Title: Homo sapiens DIP2C Disco-interacting protein 2 homolog C [Q9Y2E4]

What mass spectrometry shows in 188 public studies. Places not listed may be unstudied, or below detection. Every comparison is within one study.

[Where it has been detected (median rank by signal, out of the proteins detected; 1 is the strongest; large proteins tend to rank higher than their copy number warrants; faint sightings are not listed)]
- iPSC-derived cortical neurons [#460 of 4600 (1 study)]
- OVCAR-8 cells [#1000 of 6000 (1 study)]
- white matter [#1100 of 6900 (1 study)]
- cultured adipocytes [#1300 of 6000 (1 study)]
- prefrontal cortex [#1500 of 8500 (1 study)]
- hippocampal graft (Homo sapiens with Mus musculus) [#1800 of 7600 (1 study)]
- substantia nigra [#1500 of 5000 (2 studies, 1400 to 1600)]
- iPSC-derived neural cells [#2000 of 8300 (1 study)]
- LGG275 astrocytoma cells [#1600 of 5300 (1 study)]
- myocardium [#1900 of 6000 (1 study)]
- iPSC-derived dopaminergic neurons [#2400 of 8800 (1 study)]
- cerebral cortex [#1900 of 5600 (3 studies, 1800 to 3300)]
- cortical organoids [#1900 of 4900 (3 studies, 1100 to 2000)]
- olfactory bulb [#1600 of 3300 (1 study)]
- occipital cortex [#1700 of 3800 (1 study)]
- thoracic aorta [#2300 of 6800 (1 study)]
- cardiac organoids [#2300 of 6600 (1 study)]
- brain [#2000 of 4900 (4 studies, 1800 to 2700)]
- midbrain organoids [#2300 of 6300 (1 study)]
- perirhinal cortex [#2000 of 4900 (1 study)]
- parietal cortex [#1800 of 3700 (1 study)]
- cerebellum [#1800 of 3700 (3 studies, 1300 to 2000)]
- Purkinje cells [#1800 of 3400 (1 study)]
- brainstem [#1900 of 4000 (1 study)]
- hippocampus [#2100 of 4800 (3 studies, 2000 to 2200)]
- TIG-3 cells [#2500 of 6700 (1 study)]
- iPSC-derived neurons [#2600 of 6800 (4 studies, 1800 to 3000)]
- CA1 region of hippocampus [#2300 of 5300 (1 study)]
- articular chondrocytes [#2700 of 7200 (1 study)]
- entorhinal cortex [#2300 of 4800 (1 study)]
- heart [#2100 of 4200 (1 study)]
- premotor cortex [#2000 of 3700 (1 study)]
- skeletal muscle [#2200 of 4400 (4 studies, 2100 to 2700)]
- iPSC-derived retinal pigment epithelium [#2900 of 7600 (1 study)]
- iPSC-derived astrocytes (Homo sapiens with JC polyomavirus) [#3000 of 7600 (1 study)]
- SK-MEL-239 cells [#2300 of 4700 (1 study)]
- anterior lens capsule [#2500 of 5500 (1 study)]
- ARPE-19 cells [#3100 of 8300 (1 study)]
- retinal pigment epithelium [#2900 of 7100 (1 study)]
- temporal cortex [#2400 of 4800 (2 studies, 2200 to 2500)]
- heart left ventricle [#2800 of 6800 (2 studies, 2500 to 3200)]
- temporal lobe [#2200 of 3800 (1 study)]
- sensorimotor cortex [#2000 of 3200 (1 study)]
- middle temporal gyrus [#2000 of 3200 (1 study)]
- medulloblastoma [#3200 of 8200 (1 study)]
- head and neck squamous cell carcinoma tumor [#3400 of 9200 (1 study)]
- medulloblastoma tumor [#3300 of 8300 (1 study)]
- induced neurons [#3100 of 7600 (3 studies, 1200 to 3300)]
- NCI-H929 cells [#3400 of 8500 (1 study)]
- right atrium [#2700 of 5200 (2 studies, 2700 to 2800)]
- colon submucosa/wall [#2100 of 3000 (1 study)]
- frontal cortex [#2400 of 3900 (4 studies, 2000 to 2700)]
- mammary xenograft tumor (Homo sapiens with Mus musculus) [#3400 of 8100 (1 study)]
- left ventricle [#3000 of 6100 (2 studies, 2500 to 3500)]
- synovial membrane [#3200 of 7000 (1 study)]
- fibroblasts (Homo sapiens with Murine respirovirus) [#3300 of 7300 (1 study)]
- fibroblasts [#3400 of 7300 (1 study)]
- GSC456 glioblastoma stem cells [#3300 of 7000 (1 study)]
- iPSC-derived neuronal cells [#3400 of 7600 (1 study)]
- HFFF-TERT fibroblasts (Homo sapiens with Vaccinia virus) [#3300 of 6900 (2 studies, 2400 to 4200)]
- left atrium [#2900 of 5300 (1 study)]
- cerebral organoids [#3300 of 6800 (5 studies, 2700 to 4700)]
- temporal artery [#2700 of 4200 (1 study)]
- femoral artery [#2500 of 3600 (1 study)]
- HFFF-TERT fibroblasts [#3500 of 6900 (2 studies, 2600 to 4300)]
- interventricular septum [#3100 of 5400 (1 study)]
- LNCaP cells [#3200 of 6000 (3 studies, 1600 to 5300)]
- MEL202 R625G-DEG cells [#3700 of 7900 (1 study)]
- skin-derived mast cells [#2700 of 4100 (1 study)]
- A-498 cells [#3600 of 7400 (1 study)]
- pluripotent stem cell-derived neurons [#2700 of 4100 (1 study)]
- brain organoids (Homo sapiens with Oropouche virus) [#3100 of 5200 (1 study)]
- MAST109 cells [#4200 of 8700 (1 study)]
- mesangial cells [#3700 of 6800 (1 study)]
- 22Rv1 cells [#3900 of 7300 (1 study)]
- liver [#4000 of 7500 (2 studies, 3600 to 4300)]
- kidney tubulointerstitium [#3900 of 6800 (1 study)]
- SK-OV-3 cells [#3300 of 4800 (1 study)]
- T-REx-293 cells [#4600 of 8900 (1 study)]
- Mast97 cells [#4500 of 8700 (1 study)]
- kidney tubular epithelial cells [#4600 of 9200 (1 study)]
- kidney tubules [#3400 of 5000 (1 study)]
- SUM159PT cells [#3700 of 5600 (1 study)]
- T47D cells [#3700 of 5600 (1 study)]
- differentiated neural progenitor cells [#3800 of 5900 (1 study)]
- osteoblasts [#4100 of 7100 (1 study)]
- iPSC-derived midbrain dopaminergic neurons [#4100 of 6800 (2 studies, 3300 to 5000)]
- MDA-MB-231 cells [#4100 of 6700 (2 studies, 3300 to 4900)]
- SK-BR-3 cells [#3800 of 5600 (1 study)]
- 1BR3-hTERT cells [#4500 of 7400 (1 study)]
- HEK293 cells [#4400 of 7200 (5 studies, 3100 to 6300)]
- KCNR cells [#4900 of 8700 (1 study)]
- fibroblasts (Homo sapiens with human cytomegalovirus) [#4300 of 6600 (1 study)]
- IMR-90 cells [#4600 of 7500 (1 study)]
- D283 Med cells [#5200 of 9600 (1 study)]
- NB1 cells [#4900 of 8300 (2 studies, 3600 to 6200)]
- LM2 cells [#4500 of 7100 (1 study)]
- pancreatic tumor [#4700 of 7600 (1 study)]
- NCI-H660 cells [#5300 of 9500 (1 study)]
- mesenchymal stem cells [#4300 of 6300 (1 study)]
- valve interstitial cells [#4700 of 7600 (1 study)]
- foreskin fibroblasts [#4600 of 7200 (1 study)]
- BT-474 cells [#4800 of 7700 (2 studies, 3100 to 6400)]
- kidney cortex [#4300 of 6200 (1 study)]
- HAP1 cells [#5100 of 8600 (3 studies, 5000 to 5900)]
- SK-MEL-28 cells [#5800 of 11000 (1 study)]
- embryoid bodies [#5300 of 9000 (1 study)]
- MCF7 cells [#4900 of 7700 (2 studies, 4600 to 5300)]
- melanoma [#4800 of 7300 (1 study)]
- iPSC-derived cardiomyocytes [#5300 of 8800 (2 studies, 4200 to 6400)]
- iPSC-derived midbrain progenitor cells [#4700 of 6700 (1 study)]
- breast tumor [#4700 of 6700 (1 study)]
- VCaP cells [#4800 of 7100 (1 study)]
- glioblastoma [#5200 of 8300 (2 studies, 4100 to 6400)]
- JJN-3 cells [#5400 of 8400 (1 study)]
- MDA-MB-468 cells [#5300 of 8200 (2 studies, 3700 to 7000)]
- OPM-2 cells [#5300 of 8100 (1 study)]
- lymphoma cell lines [#5800 of 9100 (1 study)]
- MIA PaCa-2 cells [#5600 of 8600 (1 study)]
- HT-1080 cells [#5800 of 8900 (1 study)]
- SH-SY5Y cells [#6000 of 9400 (3 studies, 4800 to 6400)]
- embryonic stem cells [#6000 of 9300 (2 studies, 5500 to 6400)]
- SW1463 cells [#6000 of 8600 (1 study)]
- colorectal tumor [#6800 of 10000 (1 study)]
- Merkel cell carcinoma xenograft tumor (Homo sapiens with Mus musculus) [#7100 of 11000 (1 study)]
- HCT116 cells [#7300 of 11000 (1 study)]

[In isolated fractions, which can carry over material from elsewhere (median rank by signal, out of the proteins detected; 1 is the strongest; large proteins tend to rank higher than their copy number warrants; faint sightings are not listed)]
- angular gyrus, sarkosyl-insoluble fraction [#710 of 7500 (1 study)]
- iPSC-derived astrocytes, extracellular vesicles [#560 of 2700 (1 study)]
- HEK293T cells, extracellular vesicles [#950 of 4200 (1 study)]
- cerebral cortex, synaptoneurosomes [#1200 of 5400 (1 study)]
- cerebral cortex, microvessels [#1500 of 6100 (1 study)]
- spinal cord, synaptoneurosomes [#1600 of 5500 (1 study)]

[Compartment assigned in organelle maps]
- plasma membrane [U2OS cells, HEK293 cells]
- cytosol, including cytoskeleton [HCC827 cells]
- cytoplasm [liver]

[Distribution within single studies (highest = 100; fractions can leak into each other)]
- central nervous system cancer cell lines 100, kidney cancer cell lines 81, skin cancer cell lines 74, breast cancer cell lines 63, down to haematopoietic and lymphoid cancer cell lines 22
- fractions of HEK293 cells: plasma membrane 100, cytosol 3, whole 3, crude membranes 1
- MCF7 cells 100, HCC1187 cells 91, SK-BR-3 cells 60, LCC2 cells 57, down to HCC1954 cells 40
- MDA-MB-157 cells 100, MCF7 cells 62, HCC1419 cells 57, HCC38 cells 55, down to SUM149PT cells 35
- COG-LL-394h cells 100, LC4-1 cells 64, TMD5 cells 61, MHH-CALL-2 cells 59, down to MOLT-17 cells 9
- fractions of MDA-MB-231 cells: small extracellular vesicles 100, motile vesicles 26, large extracellular vesicles 19, blebbisomes 17

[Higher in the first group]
- extracellular vesicles isolated from human amniotic fluid | term vs second trimester gestation | 2.8x (n=6)
- human cerebral organoids derived from stem cells | day 43 vs day 0 of differentiation | 1.7x (n=4)
- human cerebral organoids derived from stem cells | day 70 vs day 0 of differentiation | 2.6x (n=4)
- human cerebral organoids derived from stem cells | day 120 vs day 0 of differentiation | 3.2x (n=4)
- 10-week cortical organoids differentiated from human induced pluripotent stem cells vs human induced pluripotent stem cells (UCLiOO017-A-1 line) | cortical organoids (IDMA medium) vs undifferentiated iPSCs | 58x (n=3)
- 10-week cortical organoids differentiated from human induced pluripotent stem cells vs human induced pluripotent stem cells (UCLiOO017-A-1 line) | cortical organoids (BrainPhys medium) vs undifferentiated iPSCs | 55x (n=3)
- cultured human cells | covalent PIN1 inhibitor CL41 vs DMSO | 1.4x (n=2)
- cultured human cells | covalent PIN1 inhibitor CL71 vs DMSO | 1.3x (n=2)
- cultured human cells | covalent PIN1 inhibitor CL74 vs DMSO | 1.3x (n=2)
- human neural stem cells differentiated in culture for 14 days vs human neural stem cells in culture | 14 days of differentiation (PBS) vs undifferentiated | 2x (n=3)
- human neocortex-derived neuroepithelial stem cell cultures | 120 days of differentiation vs undifferentiated stem cells | 2.4x (n=2)
- adipocytes differentiated in culture from stromal vascular fraction cells of human subcutaneous adipose tissue | rosiglitazone vs solvent control | 2.2x (n=7)
- human HCT116 cells with auxin-inducible degron-tagged UPF1 | auxin-induced UPF1 depletion (12 h) vs DMSO | 1.5x (n=3)
- H9 human embryonic stem cells differentiating into induced neurons by NGN2 induction | day 2 vs day 0 of neuronal differentiation | 2x (n=2)
- H9 human embryonic stem cells differentiating into induced neurons by NGN2 induction | day 4 vs day 0 of neuronal differentiation | 2x (n=2)
- H9 human embryonic stem cells differentiating into induced neurons by NGN2 induction | day 6 vs day 0 of neuronal differentiation | 3.6x (n=2)
- H9 human embryonic stem cells differentiating into induced neurons by NGN2 induction | day 8 vs day 0 of neuronal differentiation | 4.7x (n=2); this study has 2 more such comparisons
- human iPSC-derived NGN2-induced glial-free excitatory neurons (igNeurons) differentiated from iPSCs | 9 days of differentiation vs undifferentiated iPSCs | quantified only in Day 9 (n=3)
- human iPSC-derived NGN2-induced glial-free excitatory neurons (igNeurons) differentiated from iPSCs | day 15 vs day 9 of differentiation | 2.2x (n=3)
- human iPSC-derived NGN2-induced glial-free excitatory neurons (igNeurons) differentiated from iPSCs | day 40 neurons vs undifferentiated iPSCs | quantified only in Day 40 (n=3)
- human iPSC-derived cells carrying doxycycline-inducible NGN2, cultured feeder-free | day 7 of neuronal induction vs undifferentiated iPSCs | 7.1x (n=3)
- human iPSC-derived cells carrying doxycycline-inducible NGN2, cultured feeder-free | day 14 of neuronal induction vs undifferentiated iPSCs | 8.3x (n=3)
- decellularized extracellular matrix deposited by iPSC-derived cardiac fibroblasts | pro-fibrotic conditions (no bFGF, higher seeding density) vs control (bFGF) | 2x (n=3)
- human induced pluripotent stem cells differentiated into keratinocytes in culture | day 17 of differentiation vs day 0 | 1.9x (n=5)
- human KOLF2.1J iPSCs differentiated into neurons in culture | day 7 of neuronal differentiation vs undifferentiated iPSCs | 6.3x (n=5)
- human KOLF2.1J iPSCs differentiated into neurons in culture | day 10 of neuronal differentiation vs undifferentiated iPSCs | 9.3x (n=5)
- human KOLF2.1J iPSCs differentiated into neurons in culture | day 14 of neuronal differentiation vs undifferentiated iPSCs | 9.4x (n=5)
- human KOLF2.1J iPSCs differentiated into neurons in culture | day 21 of neuronal differentiation vs undifferentiated iPSCs | 11x (n=5)
- human KOLF2.1J iPSCs differentiated into neurons in culture | day 28 of neuronal differentiation vs undifferentiated iPSCs | 15x (n=5)
- human Ff-I01 iPSCs differentiated into hepatocyte-like cells in 2D culture | day 13 of differentiation vs day 0 iPSCs | 2.1x (n=3)
- human Ff-I01 iPSCs differentiated into hepatocyte-like cells in 2D culture | day 17 of differentiation vs day 0 iPSCs | 2.5x (n=2)
- human Ff-I01 iPSCs differentiated into hepatocyte-like cells in 2D culture | day 21 of differentiation vs day 0 iPSCs | 2.5x (n=3)
- human K029A melanoma cells | pitavastatin (24 h) vs DMSO, in BRAF-inhibitor resistant cells | 1.4x (n=3)
- immortalized human KM155C25 skeletal muscle satellite cells | differentiation day 2 (48 h) vs proliferating myoblasts (day -1) | 1.4x (n=3)
- immortalized human KM155C25 skeletal muscle satellite cells | differentiation day 3 (72 h) vs proliferating myoblasts (day -1) | 1.7x (n=3)
- immortalized human KM155C25 skeletal muscle satellite cells | differentiation day 4 (96 h) vs proliferating myoblasts (day -1) | 2x (n=3)
- human LNCaP cells grown in charcoal-stripped serum medium | 10 nM R1881 vs ethanol vehicle | 1.6x (n=3)
- human LUHMES cells differentiated towards neurons in culture | day 15 of differentiation vs day 0, wild type | quantified only in WT day 15 (n=3)
- human MCF7 breast cancer cells | STARD7 shRNA knockdown vs control shRNA | 2.4x (n=3)
- human MCF7 breast cancer cells | long-term estrogen-deprived (LTED) vs parental, both serum-starved and unstimulated | 2.3x (n=3)
- human MCF7 breast cancer cells | long-term estrogen-deprived (LTED) cells in their own estrogen-free medium vs parental cells in normal medium | 2.9x (n=3)
- human MCF7 breast cancer cells | long-term estrogen deprivation vs parental regular medium | 3.2x (n=3)
- primary human myotubes differentiated in culture from skeletal muscle myoblasts in serum-free medium | IGF1 supplementation vs none, day 5 of differentiation | 1.6x (n=4)
- primary human myotubes differentiated in culture from skeletal muscle myoblasts in serum-free medium | day 10 vs day 1 of differentiation, without IGF1 | 2.3x (n=4)
- primary human myotubes differentiated in culture from skeletal muscle myoblasts in serum-free medium | day 10 vs day 1 of differentiation, with IGF1 | 3.6x (n=4)
- human PANC-1 pancreatic cancer cells | RMC-7977 (168 h) vs DMSO | 1.7x (n=3)
- human ReNcell neural stem cells differentiated into neurons | day 8 vs day 0 of neuronal induction, 2D culture | 2x (n=2)
- human ReNcell neural stem cells differentiated into neurons | day 18 vs day 0 of neuronal induction, 2D culture | 1.9x (n=2)
- human ReNcell neural stem cells differentiated into neurons | day 3 vs day 0 of neuronal induction, 3D culture | 1.7x (n=2)
- human ReNcell neural stem cells differentiated into neurons | day 8 vs day 0 of neuronal induction, 3D culture | 2.2x (n=2)
- human ReNcell neural stem cells differentiated into neurons | day 18 vs day 0 of neuronal induction, 3D culture | 2.7x (n=2)

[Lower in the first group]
- primary human brain astrocytes cultured from healthy cortical tissue | HIV-1 and SARS-CoV-2 co-infection vs mock | 1.3x (n=3)
- extracellular vesicles isolated from the interstitium of human colon tissue | colon tumour vs non-tumour mucosa | 1.8x (n=10)
- human HEK293 Flp-In T-REx cells with tetracycline-induced KRAS-APEX2 fusion | KRAS G13D vs wild-type KRAS expression | 1.8x (n=3)
- human HEK293 wild-type cells | hypoxia (1% O2, 1 week) vs normoxia (21% O2) | 1.8x (n=3)
- proliferative early-passage human IMR90 lung fibroblasts | DMAG-17 (3 days) vs untreated | 1.9x (n=3)
- human induced pluripotent stem cells 201B7 vs human dermal fibroblasts HDF1388 in culture | iPSC 201B7 vs parental dermal fibroblasts | 4.9x (n=3)
- small extracellular vesicles from the supernatant of human iPSC-derived astrocytes | JC polyomavirus infection (day 14) vs mock infection | 1.7x (n=4)
- small extracellular vesicles from the supernatant of human iPSC-derived astrocytes | JC polyomavirus infection (day 21) vs mock infection | 2x (n=4)
- small extracellular vesicles from the supernatant of human iPSC-derived astrocytes | JC polyomavirus infection (day 28) vs mock infection | 2.1x (n=4)
- small extracellular vesicles from the supernatant of human iPSC-derived astrocytes | TNFα and IL-1β stimulation (14 days) vs unstimulated | 1.8x (n=5)
- human K029A melanoma cells | chronic BRAF-inhibitor resistant vs parental, both DMSO-treated | 2.2x (n=3)
- human induced pluripotent stem cell-derived retinal pigment epithelium monolayers | 48 h after enzymatic dissociation vs undissociated monolayer | 1.3x (n=3)

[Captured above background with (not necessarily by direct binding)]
- biotinylated DNA pull-downs from nuclear extracts of human glioblastoma stem cells | IQGAP3 promoter region 1 DNA pull-down vs control pull-down | 7.2x (n=2)
- biotinylated DNA pull-downs from nuclear extracts of human glioblastoma stem cells | IQGAP3 promoter region 2 DNA pull-down vs control pull-down | 6.9x (n=2)
- BioID proximity-labelled proteins from human T-REx HEK293 cells | NS2A BioID vs negative control | 7.5x (n=3)

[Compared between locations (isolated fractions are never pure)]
- Homo sapiens A549 cells | late vs early endosomes, infected without amphotericin B | 2.1x lower (n=3)
- cortical brain tissue of healthy adult humans | isolated cerebral vessels vs bulk cortical tissue | 2.5x lower (n=4)
- Homo sapiens | foreskin fibroblasts vs H9 embryonic stem cells | 1.6x higher (n=3)
- Homo sapiens | foreskin fibroblasts vs HS980 embryonic stem cells | 1.5x higher (n=3)
- Homo sapiens HEK293 cells | plasma membrane vs whole cell lysate | 31x higher (n=3)
- Homo sapiens iPSC-derived cortical neurons | neurites vs somata, wild-type ZNF804A | 1.6x higher (n=5)
- extracellular vesicles from human MDA-MB-231 breast cancer cells | MoVes vs small EVs | 3.7x lower (n=3)
- Homo sapiens trophectoderm stem cells | extracellular vesicles vs whole cell lysate | quantified only in EVs (n=6)

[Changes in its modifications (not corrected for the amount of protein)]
- S5 phosphorylation (Q9Y2E4): human skin-derived mast cells cultured from skin | SCF (8 min) vs untreated | 2.1x lower (n=3)
- S5 phosphorylation (Q9Y2E4): human skin-derived mast cells cultured from foreskin tissue | SCF (8 min) vs untreated | 2.1x lower (n=3)
- S70 phosphorylation (Q9Y2E4): human PANC-1 pancreatic carcinoma cells | vvDD-IL2 vaccinia virus infection vs mock | 1.5x higher (n=4)
- S70 phosphorylation (E7EPU2): human pluripotent stem cells differentiating into cerebral organoids | 4 days vs 0 min of differentiation | 2.2x higher (n=4)
- S70 phosphorylation (E7EPU2): human pluripotent stem cells differentiating into cerebral organoids | 8 days vs 0 min of differentiation | 3.3x higher (n=4)
- S89 phosphorylation (Q9Y2E4): human MCF7 breast cancer cells | long-term estrogen-deprived (LTED) vs parental, both serum-starved and unstimulated | 11x higher (n=3)
- S89 phosphorylation (Q9Y2E4): differentiated human SGBS adipocytes at day 12 vs human SGBS preadipocytes | differentiated adipocytes (solvent) vs preadipocytes | 4.5x higher (n=4)
- S89 phosphorylation (Q9Y2E4): human WTC11 induced pluripotent stem cells in pluripotency medium | hypertonic shock for 5 min vs untreated control | 4.5x higher (n=4)
- T245 phosphorylation (E7EPU2): human pluripotent stem cells differentiating into cerebral organoids | 8 days vs 0 min of differentiation | 1.7x higher (n=4)
- T264 phosphorylation (Q9Y2E4): human PANC-1 pancreatic carcinoma cells | vvDD-IL2 vaccinia virus infection vs mock | 1.5x lower (n=4)
- T67 phosphorylation (Q9Y2E4): human ML-1 cells | 10% serum (10 min) vs untreated | 8x lower (n=4)
- T67 phosphorylation (Q9Y2E4): human PANC-1 pancreatic carcinoma cells | vvDD-IL2 vaccinia virus infection vs mock | 1.3x higher (n=4)